== DHRSX (Polyprenol dehydrogenase) in Homo sapiens ==

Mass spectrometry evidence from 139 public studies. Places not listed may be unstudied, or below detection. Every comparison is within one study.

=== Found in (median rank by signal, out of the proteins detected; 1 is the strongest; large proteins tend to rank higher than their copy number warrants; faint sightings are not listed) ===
- A549 cells (Homo sapiens with Influenza A virus) | no. 2200 of 8800 (2 studies, 1900 to 2500)
- glioma stem cells | no. 2700 of 8500 (2 studies, 2600 to 2900)
- iPSC-derived endothelial cells | no. 2600 of 6700 (1 study)
- hepatocytes | no. 2000 of 4100 (7 studies, 1800 to 2500)
- medulloblastoma | no. 3100 of 8200 (1 study)
- medulloblastoma tumor | no. 3100 of 8300 (1 study)
- proximal tubular epithelial cells | no. 2700 of 6400 (1 study)
- cultured adipocytes | no. 2700 of 6000 (1 study)
- primary hepatocytes | no. 2700 of 5400 (2 studies)
- hepatocyte spheroids | no. 2100 of 3200 (3 studies, 2100 to 2200)
- valve interstitial cells | no. 3300 of 7600 (1 study)
- intestinal organoid monolayers (Homo sapiens with microbial community) | no. 3100 of 6300 (1 study)
- pancreatic islets | no. 2700 of 4700 (1 study)
- articular chondrocytes | no. 3400 of 7200 (1 study)
- monocyte-derived macrophages | no. 3100 of 5700 (3 studies, 1800 to 3800)
- mesangial cells | no. 3400 of 6800 (1 study)
- liver metastasis | no. 3500 of 7000 (1 study)
- dermal fibroblasts | no. 3200 of 5900 (3 studies, 2300 to 5100)
- jejunal enteroids | no. 3500 of 6700 (1 study)
- HLE-B3 cells | no. 2900 of 4600 (1 study)
- bronchial epithelial cells (Homo sapiens with Severe acute respiratory syndrome-related coronavirus) | no. 3200 of 5400 (1 study)
- bile duct | no. 2900 of 4600 (1 study)
- liver | no. 3200 of 5400 (8 studies, middle half 2800 to 3500)
- iPSC-derived astrocytes | no. 3600 of 6800 (3 studies, 3600 to 3700)
- hepatic stellate cells | no. 3500 of 6400 (1 study)
- skin fibroblasts | no. 3400 of 5700 (3 studies, 2900 to 4200)
- adrenal gland | no. 3700 of 6900 (2 studies, 3600 to 3800)
- bronchial epithelial cells (Homo sapiens with Severe acute respiratory syndrome coronavirus 2) | no. 3300 of 5400 (1 study)
- Caco-2 cells | no. 2900 of 4200 (1 study)
- A549 cells (Homo sapiens with Human adenovirus C serotype 5) | no. 3400 of 5600 (1 study)
- fibroblasts (Homo sapiens with Human betaherpesvirus 5) | no. 3700 of 6900 (1 study)
- heart | no. 3000 of 4400 (1 study)
- bronchoalveolar lavage fluid | no. 3100 of 4600 (1 study)
- Caco-2 cells (Homo sapiens with Severe acute respiratory syndrome coronavirus 2) | no. 3300 of 5200 (1 study)
- fibroblasts | no. 3500 of 5700 (2 studies, 3000 to 3900)
- microglia | no. 4000 of 7200 (1 study)
- liver spheroids | no. 3600 of 5900 (1 study)
- organotypic epidermis | no. 3900 of 6700 (1 study)
- bronchial epithelial cells | no. 3600 of 5500 (1 study)
- blood outgrowth endothelial cells | no. 4400 of 8300 (1 study)
- myocardium | no. 3700 of 6000 (1 study)
- liver sinusoidal endothelial cells | no. 4000 of 6800 (1 study)
- AML cells | no. 3800 of 6000 (1 study)
- differentiated neural progenitor cells | no. 3800 of 5900 (1 study)
- MAST109 cells | no. 4600 of 8700 (1 study)
- SU.86.86 cells | no. 4500 of 7900 (1 study)
- SaOS-2 cells | no. 4200 of 7000 (1 study)
- mesenchymal stem cells | no. 4400 of 7500 (1 study)
- colorectal cancer organoids | no. 4100 of 6400 (1 study)
- induced pluripotent stem cells | no. 4500 of 7500 (2 studies, 4400 to 4500)
- MCF-7 cells | no. 4600 of 8000 (2 studies)
- Huh7 cells | no. 4100 of 6200 (1 study)
- iPSC-derived macrophages | no. 4900 of 9100 (1 study)
- kidney endothelial cells | no. 4800 of 8500 (1 study)
- prostate cancer organoids | no. 4400 of 7100 (1 study)
- cardiac endothelial cells | no. 4800 of 8400 (1 study)
- HEK293 cells | no. 4500 of 7300 (2 studies, 4200 to 4800)
- thoracic aorta | no. 4400 of 6800 (1 study)
- A549 cells | no. 4700 of 7500 (7 studies, 2000 to 5900)
- LS1034 cells | no. 4800 of 7900 (1 study)
- endothelial colony forming cells | no. 5000 of 8300 (1 study)
- MCF10A cells | no. 5000 of 8300 (2 studies, 4900 to 5100)
- A549-hACE2 cells | no. 4500 of 6700 (1 study)
- A549-hACE2 cells (Homo sapiens with Severe acute respiratory syndrome coronavirus 2) | no. 4500 of 6700 (1 study)
- glioblastoma cells | no. 5200 of 8700 (2 studies, 4600 to 5800)
- ARPE-19 cells | no. 5100 of 8300 (1 study)
- HUVEC | no. 5200 of 8500 (3 studies, 4000 to 6200)
- aortic endothelial cells | no. 5200 of 8600 (1 study)
- liver endothelial cells | no. 5200 of 8400 (1 study)
- PSN1 cells | no. 5400 of 8900 (1 study)
- iPSC-derived retinal pigment epithelium | no. 5000 of 7600 (1 study)
- brain endothelial cells | no. 5300 of 8500 (1 study)
- MDA-MB-231 cells | no. 5600 of 9400 (1 study)
- melanoma | no. 5000 of 7300 (1 study)
- KCNR cells | no. 5500 of 8700 (1 study)
- lung endothelial cells | no. 5400 of 8500 (1 study)
- osteoblasts | no. 4900 of 7100 (1 study)
- SH-SY5Y cells | no. 5500 of 8700 (3 studies, 4800 to 6500)
- SW480 cells | no. 5500 of 8500 (1 study)
- Mast97 cells | no. 5700 of 8700 (1 study)
- HMy2.C1R cells | no. 5400 of 7700 (1 study)
- TT cells | no. 5500 of 8100 (1 study)
- SW1463 cells | no. 5800 of 8600 (1 study)
- HepG2 cells | no. 5600 of 8200 (3 studies, 5400 to 5700)
- D283 Med cells | no. 6300 of 9600 (1 study)
- HCT116 cells | no. 6800 of 11000 (1 study)
- kidney tubular epithelial cells | no. 6300 of 9200 (1 study)
- SK-MEL-28 cells | no. 7000 of 11000 (1 study)
- iPSC-derived cardiomyocytes | no. 7100 of 11000 (1 study)
- LS180 cells | no. 7300 of 11000 (1 study)
- Merkel cell carcinoma xenograft tumor (Homo sapiens with Mus musculus) | no. 7200 of 11000 (1 study)

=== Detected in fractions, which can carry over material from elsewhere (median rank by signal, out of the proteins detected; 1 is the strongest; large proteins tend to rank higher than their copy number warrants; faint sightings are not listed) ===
- THP-1 macrophages, lipid droplets | no. 140 of 1600 (1 study)
- SUM159PT cells, lipid droplets | no. 130 of 620 (1 study)
- A549 cells, late endosomes (Homo sapiens with Influenza A virus) | no. 720 of 7200 (1 study)
- A549 cells, early endosomes (Homo sapiens with Influenza A virus) | no. 1300 of 7400 (1 study)

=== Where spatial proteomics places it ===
- endoplasmic reticulum (UniProt gives lipid droplet and secreted) | iNeurons, A549 cells
- endoplasmic reticulum, including peroxisome (UniProt gives lipid droplet and secreted) | U251 cells

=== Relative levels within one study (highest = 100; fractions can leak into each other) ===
- HCC1569 cells 100, HCC1954 cells 95, SK-BR-3 cells 93, MCF7 cells 67, down to HCC70 cells 30
- MDA-MB-157 cells 100, MCF7 cells 37, CAL-51 cells 32, HCC1419 cells 32, down to HCC1143 cells 19
- MDA-MB-231 cells 100, SUM185PE cells 89, BT-549 cells 76, HCC1937 cells 76, down to MDA-MB-453 cells 35
- COG-LL-394h cells 100, TANOUE cells 88, TMD5 cells 84, ALL-PO cells 78, down to NALL-1 cells 24
- iPSC-derived endothelial cells 100, HUVEC 36, induced pluripotent stem cells 31
- fractions of MDA-MB-231 cells: motile vesicles 100, blebbisomes 61, large extracellular vesicles 49, small extracellular vesicles 24

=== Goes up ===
- triple-negative breast tumor vs matched adjacent non-tumor tissue [surgically resected breast tissue from patients with triple-negative breast cancer]: 1.7x (n=9)
- HSV-1 infection 72 h vs 0 h [human gingival fibroblasts cultured in vitro]: 1.5x (n=3)
- YRDC knockdown vs control knockdown, both in high threonine medium [human GSC456 glioblastoma stem cells]: 1.5x (n=4)
- hypoxia (1% O2, 1 week) vs normoxia (21% O2) [human HEK293 wild-type cells]: 1.7x (n=3)
- ATPAF1, ATPAF2 and FMC1 triple knockout vs wild type [mitoplasts from human HEK293 cells]: 1.6x (n=2)
- 10 µM DUBTAC A1 (48 h) vs DMSO [human Huh7 cells]: 1.6x (n=3)
- Inflachromene (5 days) vs untreated [proliferative early-passage human IMR90 lung fibroblasts]: 1.7x (n=3)
- iPSC-derived endothelial cells (day 21) vs undifferentiated iPSCs [human iPSC-derived endothelial cells vs human induced pluripotent stem cells]: 3.3x (n=3)
- day 17 of differentiation vs day 0 iPSCs [human Ff-I01 iPSCs differentiated into hepatocyte-like cells in 2D culture]: 2.3x (n=2)
- day 21 of differentiation vs day 0 iPSCs [human Ff-I01 iPSCs differentiated into hepatocyte-like cells in 2D culture]: 3.6x (n=3)
- 10 nM R1881 vs ethanol vehicle [human LNCaP cells grown in charcoal-stripped serum medium]: 2x (n=3)
- compound T (48 h) vs DMSO [human LNCaP cells]: 1.6x (n=3)
- CL1-5 cell line vs CL1-0 cell line [membrane proteins from human lung adenocarcinoma cell lines]: quantified only in CL1-5 (n=3)
- long-term estrogen-deprived (LTED) vs parental, both serum-starved and unstimulated [human MCF7 breast cancer cells]: 1.8x (n=3)
- long-term estrogen-deprived (LTED) cells in their own estrogen-free medium vs parental cells in normal medium [human MCF7 breast cancer cells]: 1.7x (n=3)
- tamoxifen-resistant (TAMR) cells with 4-hydroxytamoxifen vs parental cells in normal medium [human MCF7 breast cancer cells]: 1.6x (n=3)
- long-term estrogen deprivation vs parental regular medium [human MCF7 breast cancer cells]: 1.7x (n=3)
- day 18 vs day 0 of neuronal induction, 2D culture [human ReNcell neural stem cells differentiated into neurons]: 1.5x (n=2)
- day 8 vs day 0 of neuronal induction, 3D culture [human ReNcell neural stem cells differentiated into neurons]: 1.6x (n=2)
- day 18 vs day 0 of neuronal induction, 3D culture [human ReNcell neural stem cells differentiated into neurons]: 1.8x (n=2)
- palbociclib alone (enlarged) vs palbociclib plus Torin1 for 6 days [human RPE1 cells arrested in G1 with palbociclib]: 1.4x (n=3)
- 10 µM TBBPA vs DMSO (8 days) [in vitro differentiated human SGBS adipocytes]: 1.6x (n=4)
- differentiated vs undifferentiated, wild type [human SH-SY5Y neuroblastoma cells]: quantified only in Diff WT (n=3)
- differentiation for 10 days vs undifferentiated, wild type [human SH-SY5Y neuroblastoma cells]: 2.4x (n=3)
- SW620 vs SW480 cells [human SW620 colorectal adenocarcinoma cells vs human SW480 colorectal adenocarcinoma cells]: 1.5x (n=3)
- temozolomide for 6 days vs untreated [human U251 glioblastoma cells under continuous temozolomide treatment]: 1.9x (n=5)
- temozolomide for 10 days vs untreated [human U251 glioblastoma cells under continuous temozolomide treatment]: 1.8x (n=5)

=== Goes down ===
- invasive carcinoma vs FOXJ1-negative epithelium [laser-microdissected epithelial cells from human fallopian tube lesions and high-grade serous carcinoma]: 1.8x (n=6)
- 5 µM FRB44 vs untreated [patient-derived GNS166 glioma stem cells cultured as adherent neural stem cell cultures]: 2.2x (n=4)
- 5 µM FRB56 vs untreated [patient-derived GNS166 glioma stem cells cultured as adherent neural stem cell cultures]: 2.2x (n=4)
- day 7 of neuronal induction vs undifferentiated iPSCs [human iPSC-derived cells carrying doxycycline-inducible NGN2, cultured feeder-free]: 1.7x (n=3)
- iPSC 201B7 vs parental dermal fibroblasts [human induced pluripotent stem cells 201B7 vs human dermal fibroblasts HDF1388 in culture]: 2.5x (n=3)
- day 7 of neuronal differentiation vs undifferentiated iPSCs [human KOLF2.1J iPSCs differentiated into neurons in culture]: 2.3x (n=5)
- day 14 of neuronal differentiation vs undifferentiated iPSCs [human KOLF2.1J iPSCs differentiated into neurons in culture]: 2.2x (n=5)
- day 21 of neuronal differentiation vs undifferentiated iPSCs [human KOLF2.1J iPSCs differentiated into neurons in culture]: 1.7x (n=5)
- CAF-induced MDSC vs immature dendritic cells [monocyte-derived myeloid cells from healthy human blood donors]: 1.7x (n=3)
- 48 h after enzymatic dissociation vs undissociated monolayer [human induced pluripotent stem cell-derived retinal pigment epithelium monolayers]: 1.3x (n=3)

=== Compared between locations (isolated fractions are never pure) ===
- late vs early endosomes, infected without amphotericin B [Homo sapiens A549 cells]: 2.1x higher (n=3)
- membrane/organelle fraction vs cytosol, resting cells [Homo sapiens CD4+ T cells]: 7.1x higher (n=3)
- isolated cerebral vessels vs bulk cortical tissue [cortical brain tissue of healthy adult humans]: 10x higher (n=4)
- hepatic stellate cells vs hepatocytes [Homo sapiens]: 3.9x lower (n=3)
- liver sinusoidal endothelial cells vs hepatocytes [Homo sapiens]: 6.1x lower (n=3)
- MoVes vs small EVs [extracellular vesicles from human MDA-MB-231 breast cancer cells]: 4.2x higher (n=3)
- ductal organoids vs exocrine tissue [Homo sapiens]: quantified only in Ductal organoids (n=2)